**DEAD/DEAH box helicase domain-containing protein (TGGT1_294350) in Toxoplasma gondii**

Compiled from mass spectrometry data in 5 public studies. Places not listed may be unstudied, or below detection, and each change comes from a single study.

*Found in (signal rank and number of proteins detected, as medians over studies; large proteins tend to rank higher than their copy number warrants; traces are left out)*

tachyzoites  #310 of 4400 (3 studies, 100 to 320)
cultured cells  #350 of 2600 (1 study)

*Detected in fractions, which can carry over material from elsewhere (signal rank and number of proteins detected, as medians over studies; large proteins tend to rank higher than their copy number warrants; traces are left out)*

tachyzoites, exosomes  #69 of 320 (1 study)